Title: Metabolites identified in cell pellets of the cyanobacterium Calothrix sp. grown in shaking flasks

Calothrix is a filamentous cyanobacterium that forms heterocysts, specialised cells for nitrogen fixation. Cultures were grown in shaking flasks, and the cells were collected by centrifugation and extracted with 80% methanol. Compounds were then named by matching LC-MS/MS fragment spectra against reference libraries, as part of a reference collection of microbial metabolomes.

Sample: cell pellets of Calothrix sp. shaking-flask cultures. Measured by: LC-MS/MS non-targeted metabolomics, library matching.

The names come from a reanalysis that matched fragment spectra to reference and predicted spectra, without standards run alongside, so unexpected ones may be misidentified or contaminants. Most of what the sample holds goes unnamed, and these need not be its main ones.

  Biopterin
  Canthaxanthin
  Ergothioneine
  gamma-Glutamylmethionine
  Lumichrome
  Pterin

Several of the matches are typical of photosynthetic bacteria: canthaxanthin is a ketocarotenoid, and ergothioneine is a histidine-derived thiol antioxidant that cyanobacteria make themselves. Biopterin and pterin reflect the pteridines that cyanobacteria accumulate, often as glycosides. Spectral matching names only a small share of what the cells contain, so common metabolites missing from the list may still be present.